Homo sapiens NUP58 – Nucleoporin p58/p45 [Q9BVL2] (entries 1 to 206 of 620)

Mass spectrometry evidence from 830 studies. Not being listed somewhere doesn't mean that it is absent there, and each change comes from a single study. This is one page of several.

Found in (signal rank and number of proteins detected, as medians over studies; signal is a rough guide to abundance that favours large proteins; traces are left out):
circulating osteoprogenitor cells [no. 300 of 2900 (1 study)]
intestinal organoid monolayers (Homo sapiens with microbial community) [no. 820 of 6300 (1 study)]
AMO-1 cells [no. 830 of 5300 (1 study)]
KCNR cells [no. 1200 of 8700 (1 study)]
MAST109 cells [no. 1200 of 8700 (1 study)]
cultured adipocytes [no. 1000 of 6000 (1 study)]
CD4+ CAR-T cells [no. 990 of 5100 (1 study)]
HMC3 cells [no. 1300 of 8100 (2 studies, 910 to 1600)]
Mast97 cells [no. 1300 of 8700 (1 study)]
CD4+ T cells [no. 1300 of 7700 (2 studies, 850 to 1800)]
lung tumor [no. 1200 of 6600 (3 studies, 820 to 3200)]
lymphoma cell lines [no. 1600 of 9100 (1 study)]
IMR-90 cells [no. 1500 of 7500 (1 study)]
iPSC-derived dopaminergic neurons [no. 1700 of 8800 (1 study)]
SEM cells [no. 1700 of 8100 (1 study)]
sperm [no. 1200 of 4000 (7 studies, 480 to 2400)]
EBC-1 cells [no. 1400 of 5000 (2 studies, 990 to 1700)]
Flp-In 293 cells [no. 1700 of 7700 (1 study)]
LP-1 cells [no. 1800 of 8100 (1 study)]
iPSC-derived endothelial cells [no. 1600 of 6700 (1 study)]
HBLAK cells [no. 1000 of 2400 (1 study)]
BT40 cells [no. 1400 of 4600 (1 study)]
HMy2.C1R cells [no. 1800 of 7700 (1 study)]
GSC456 glioblastoma stem cells [no. 1800 of 7000 (1 study)]
N/TERT-1 keratinocytes [no. 1800 of 6900 (1 study)]
SK-MEL-147 cells [no. 1900 of 8000 (1 study)]
OV81.2 cells [no. 1800 of 7200 (1 study)]
HAP1 cells [no. 1800 of 7100 (10 studies, middle half 1700 to 2000)]
OPM-2 cells [no. 2000 of 8100 (1 study)]
colon cancer cells [no. 1800 of 6100 (1 study)]
1BR3-hTERT cells [no. 2000 of 7400 (1 study)]
HEK293 Flp-In cells [no. 2100 of 8400 (1 study)]
OV231 cells [no. 2000 of 7200 (1 study)]
iPSC-derived cardiac cells [no. 1900 of 6800 (1 study)]
Huh7 cells (Homo sapiens with SARS coronavirus) [no. 1900 of 6500 (1 study)]
293T cells (Homo sapiens with Severe acute respiratory syndrome coronavirus 2) [no. 2100 of 7600 (1 study)]
iPSC-derived neural cells [no. 2200 of 8300 (1 study)]
293T cells [no. 2100 of 7600 (1 study)]
neural stem cells [no. 2200 of 8400 (2 studies, 2000 to 2400)]
Huh7 xenograft tumor (Homo sapiens with Mus musculus) [no. 1600 of 4400 (1 study)]
BLM cells [no. 2100 of 7700 (1 study)]
DAOY cells [no. 1900 of 5900 (2 studies, 1300 to 2400)]
HSMM-C3 cells [no. 1600 of 4100 (1 study)]
Burkitt lymphoma tumor [no. 1700 of 4900 (1 study)]
SNU-C5 cells (Homo sapiens with Escherichia coli) [no. 2300 of 9100 (1 study)]
HEL cells [no. 1800 of 5500 (1 study)]
MEG-01 cells [no. 2100 of 7300 (2 studies, 2000 to 2300)]
CHME3 cells [no. 1500 of 3800 (1 study)]
SNU-C5 cells [no. 2200 of 8000 (1 study)]
HCT-15 cells [no. 1900 of 5900 (2 studies, 910 to 3000)]
CD8+ CAR-T cells [no. 2000 of 6400 (1 study)]
neural progenitor cells [no. 2200 of 7300 (3 studies, 2000 to 2500)]
NCI-H1975 cells [no. 2300 of 7900 (1 study)]
Jurkat cells [no. 2000 of 5900 (18 studies, middle half 1600 to 2100)]
valve interstitial cells [no. 2200 of 7600 (1 study)]
craniopharyngioma [no. 1900 of 5300 (1 study)]
testis [no. 1900 of 5700 (1 study)]
prostate cancer cells [no. 2400 of 8400 (2 studies, 2100 to 2600)]
AC16 cells (Homo sapiens with Severe acute respiratory syndrome coronavirus 2) [no. 1700 of 4400 (1 study)]
MD55A3 cells [no. 2300 of 7700 (1 study)]
coronary artery endothelial cells [no. 1800 of 4800 (2 studies, 1500 to 2100)]
A431 cells [no. 2300 of 8000 (2 studies)]
SW480 cells [no. 2200 of 7400 (6 studies, 2000 to 2900)]
Ramos cells [no. 1900 of 5500 (4 studies, 1600 to 4100)]
HEK293 cells [no. 2100 of 6700 (38 studies, middle half 1800 to 2500)]
T-ALL cells [no. 2200 of 7500 (1 study)]
SF188 cells [no. 1400 of 2800 (1 study)]
PL-21 cells [no. 2000 of 5700 (1 study)]
Huh7 cells (Homo sapiens with MERS coronavirus) [no. 2200 of 6900 (1 study)]
Merkel cell carcinoma xenograft tumor (Homo sapiens with Mus musculus) [no. 2700 of 11000 (1 study)]
cancer cell lines [no. 2200 of 6900 (2 studies, 1500 to 2900)]
Huh7 cells [no. 2300 of 7600 (7 studies, 760 to 3200)]
acute myeloid leukemia cells [no. 1700 of 4300 (1 study)]
SaOS-2 cells [no. 1900 of 5400 (2 studies, 1800 to 2100)]
HL-60 cells [no. 2000 of 5700 (3 studies, 2000 to 2800)]
peripheral blood leukocytes [no. 1700 of 4100 (1 study)]
TIG-3 cells [no. 2200 of 6700 (1 study)]
lung [no. 2500 of 8800 (3 studies, 2400 to 2800)]
cholangiocytes [no. 2300 of 7500 (1 study)]
hTERT RPE-1 cells [no. 2300 of 7100 (3 studies, 2300 to 2500)]
KYSE-270 cells [no. 2500 of 8300 (1 study)]
BT12 cells [no. 1300 of 2400 (1 study)]
induced pluripotent stem cells [no. 2400 of 7500 (16 studies, middle half 1900 to 3000)]
organotypic epidermis [no. 2200 of 6700 (1 study)]
ML-2 cells [no. 2100 of 5800 (1 study)]
MV4-11 cells [no. 2200 of 6700 (5 studies, 1300 to 3300)]
microglia [no. 2300 of 7200 (1 study)]
prostate tumor orthograft (Homo sapiens with Mus musculus) [no. 1500 of 3000 (1 study)]
MM6 cells [no. 2100 of 5900 (1 study)]
pericytes (Homo sapiens with Severe acute respiratory syndrome coronavirus 2) [no. 2200 of 6500 (1 study)]
HK-2 cells (Homo sapiens with Severe acute respiratory syndrome coronavirus 2) [no. 1800 of 4300 (1 study)]
CD34+ hematopoietic stem/progenitor cells [no. 2300 of 7000 (1 study)]
monocyte-derived mature dendritic cells [no. 1700 of 3900 (1 study)]
MOLT-4 cells [no. 2100 of 5600 (2 studies, 2000 to 2200)]
aortic endothelial cells [no. 2200 of 6100 (2 studies, 1600 to 2800)]
OMM2.3 cells [no. 1600 of 3300 (1 study)]
HT-1080 cells [no. 2000 of 5000 (5 studies, 1600 to 3500)]
Mono-Mac-6 cells [no. 2200 of 6000 (1 study)]
HEK293T cells [no. 2100 of 5800 (34 studies, middle half 1800 to 2500)]
trophectoderm-like cells [no. 2600 of 8600 (1 study)]
hESC-derived organoids [no. 2400 of 7200 (1 study)]
embryonic stem cells [no. 2400 of 7100 (6 studies, 1500 to 3400)]
leukemic stem/progenitor cells [no. 2500 of 7800 (1 study)]
ACH-3P cells [no. 1400 of 2600 (1 study)]
1411H cells [no. 1300 of 2100 (1 study)]
skin tumor [no. 2300 of 6500 (1 study)]
LN-229 cells [no. 1500 of 2900 (1 study)]
placental villi (Homo sapiens with Zika virus) [no. 1600 of 3200 (1 study)]
pluripotent stem cells [no. 2200 of 5600 (1 study)]
iPSC-derived neuronal cells [no. 2500 of 7600 (1 study)]
melanoma [no. 2500 of 7400 (2 studies, 2200 to 2700)]
AGS cells [no. 2100 of 5300 (3 studies, 2100 to 2900)]
SET-2 cells [no. 2200 of 5900 (1 study)]
tumor [no. 2300 of 6200 (1 study)]
placental villi [no. 1700 of 3200 (1 study)]
SU.86.86 cells [no. 2600 of 7900 (1 study)]
RH36 cells [no. 1900 of 4300 (1 study)]
lung adenocarcinoma cells [no. 2500 of 7100 (2 studies, 1200 to 3700)]
MOLM-13 cells [no. 2600 of 7600 (2 studies, 1900 to 3200)]
luminal progenitor cells [no. 2200 of 5800 (1 study)]
DLD-1 cells [no. 2000 of 4600 (5 studies, 1300 to 4000)]
mobilized peripheral blood CD34+ cells [no. 2700 of 8300 (1 study)]
SH-SY5Y cells [no. 2600 of 7500 (11 studies, middle half 2400 to 3500)]
U2OS cells [no. 2400 of 6500 (14 studies, middle half 1900 to 2600)]
OVCAR-8 cells [no. 2300 of 6300 (2 studies, 570 to 4100)]
Ishikawa cells [no. 2200 of 5400 (2 studies, 2000 to 2300)]
U1 cells (Homo sapiens with Human immunodeficiency virus 1) [no. 2400 of 6400 (1 study)]
HCT116 cells [no. 2200 of 5800 (27 studies, middle half 1900 to 2500)]
MDA-MB-231 cells [no. 2200 of 5600 (25 studies, middle half 1800 to 2600)]
A549-hACE2 cells (Homo sapiens with Severe acute respiratory syndrome coronavirus 2) [no. 2400 of 6700 (1 study)]
epidermis of skin equivalent [no. 1800 of 3700 (1 study)]
Huh7 cells (Homo sapiens with Severe acute respiratory syndrome coronavirus 2) [no. 2300 of 5900 (2 studies, 2000 to 2600)]
MRC-5 cells (Homo sapiens with Simian adenovirus Y25 with Severe acute respiratory syndrome coronavirus 2) [no. 2300 of 5900 (1 study)]
RKO cells [no. 2400 of 6500 (6 studies, 1500 to 3000)]
A549 cells (Homo sapiens with Influenza A virus) [no. 2800 of 8600 (3 studies, 2600 to 3900)]
iPSC-derived macrophages [no. 2500 of 7200 (2 studies, 1700 to 3300)]
A549-hACE2 cells [no. 2400 of 6700 (1 study)]
WM239A cells [no. 2500 of 7200 (1 study)]
HEL92.1.7 cells [no. 2300 of 5800 (1 study)]
skin [no. 2200 of 5200 (1 study)]
EOL-1 cells [no. 2300 of 5900 (1 study)]
SK-MEL-28 cells [no. 3100 of 11000 (1 study)]
MRC-5 cells [no. 2100 of 4700 (2 studies, 1800 to 2300)]
HFFF-TERT fibroblasts (Homo sapiens with Human betaherpesvirus 5) [no. 2500 of 7000 (2 studies, 2400 to 2600)]
PLB-985 cells [no. 2300 of 5900 (1 study)]
BE(2)-C cells [no. 2600 of 7400 (1 study)]
A549-ACE2 cells [no. 2300 of 5700 (3 studies, 2200 to 2900)]
pancreatic stellate cells [no. 2000 of 4200 (1 study)]
fibroblasts (Homo sapiens with Human betaherpesvirus 5) [no. 2500 of 6900 (1 study)]
SK-N-BE(2) cells [no. 2500 of 6600 (2 studies, 2000 to 2900)]
A549-ACE2 cells (Homo sapiens with Severe acute respiratory syndrome-related coronavirus) [no. 2300 of 5700 (1 study)]
pericytes (Homo sapiens with Human immunodeficiency virus 1 with Severe acute respiratory syndrome coronavirus 2) [no. 2500 of 6500 (1 study)]
LNCaP cells [no. 2400 of 6100 (6 studies, 1800 to 3300)]
colorectal cancer organoids [no. 2400 of 6300 (2 studies, 2300 to 2600)]
Calu-3 cells (Homo sapiens with Severe acute respiratory syndrome coronavirus 2) [no. 2600 of 7400 (4 studies, 2100 to 3400)]
CD8+ T cells [no. 1700 of 2900 (1 study)]
brain organoids (Homo sapiens with Oropouche virus) [no. 2200 of 5200 (1 study)]
DKFZ-BT66 cells [no. 2300 of 5700 (1 study)]
TT cells [no. 2800 of 8100 (1 study)]
cultured cancer cells [no. 2800 of 8300 (1 study)]
dermal microvascular endothelial cells [no. 2500 of 6700 (2 studies, 2200 to 2800)]
BT-20 cells [no. 2400 of 6000 (2 studies, 1400 to 3400)]
MCF10A cells [no. 2600 of 7200 (5 studies, 2200 to 3300)]
BeWo b30 cells [no. 2000 of 4000 (1 study)]
peripheral blood AML blasts [no. 2300 of 5500 (1 study)]
Calu-3 cells [no. 2700 of 7400 (2 studies, 2200 to 3100)]
A549-ACE2 cells (Homo sapiens with Severe acute respiratory syndrome coronavirus 2) [no. 2400 of 5700 (3 studies, 2200 to 2700)]
medulloblastoma tumor [no. 2800 of 8300 (1 study)]
GP2d cells [no. 2500 of 6200 (1 study)]
LPS141 cells [no. 2600 of 6600 (1 study)]
Flp-In T-REx 293 cells [no. 2900 of 8300 (1 study)]
colorectal tumor [no. 2800 of 8000 (2 studies, 1900 to 3800)]
stem cell-derived cerebral organoids [no. 2400 of 5600 (1 study)]
glioblastoma stem cells [no. 1800 of 3400 (1 study)]
T-REx-293 cells [no. 2700 of 7100 (2 studies, 2200 to 3100)]
ME-1 cells [no. 2400 of 5800 (1 study)]
Ewing sarcoma xenograft tumors (Homo sapiens with Mus musculus) [no. 2400 of 5600 (1 study)]
umbilical vein endothelial cells [no. 2400 of 5600 (4 studies, 2000 to 3000)]
memory T cells [no. 2400 of 5500 (1 study)]
143B cells [no. 2100 of 4500 (1 study)]
embryoid bodies [no. 2700 of 7200 (1 study)]
SK-N-SH cells (Homo sapiens with Japanese encephalitis virus) [no. 1800 of 3200 (1 study)]
SD-1 cells [no. 2400 of 5700 (1 study)]
MDA-MB-231-LM2 cells [no. 2400 of 5600 (1 study)]
HPAC cells [no. 2500 of 6100 (1 study)]
K562 cells [no. 2500 of 6200 (19 studies, middle half 2100 to 2800)]
foreskin fibroblasts [no. 2200 of 4900 (2 studies, 1600 to 2900)]
glioblastoma cells [no. 2400 of 5400 (4 studies, 1500 to 4200)]
PC-3 cells [no. 2600 of 6400 (9 studies, middle half 2400 to 2900)]
MM.1S cells [no. 2400 of 5600 (8 studies, middle half 2300 to 2900)]
brain endothelial cells [no. 3000 of 8500 (1 study)]
RS4;11 cells [no. 2500 of 5800 (1 study)]
HFFF2 cells (Homo sapiens with Human betaherpesvirus 5) [no. 2700 of 6800 (1 study)]
SW620 cells [no. 2600 of 6700 (4 studies, 1200 to 3100)]
iPSC-derived cardiomyocytes [no. 2600 of 6400 (4 studies, 2400 to 2700)]
cardiac endothelial cells [no. 3000 of 8400 (1 study)]
T cells [no. 2000 of 4000 (5 studies, 1100 to 2700)]
OCI-AML5 cells [no. 2500 of 5900 (1 study)]
SKM-1 cells [no. 2500 of 6000 (1 study)]
kidney endothelial cells [no. 3000 of 8500 (1 study)]
induced hepatocytes [no. 2500 of 5900 (1 study)]
PSN1 cells [no. 3100 of 8900 (1 study)]
AC16 cells [no. 2600 of 6500 (2 studies, 2500 to 2700)]
VCaP cells [no. 2600 of 6300 (2 studies, 1800 to 3400)]
stem cell-derived islets [no. 2200 of 4700 (1 study)]
skin organoid epidermis [no. 2700 of 7100 (1 study)]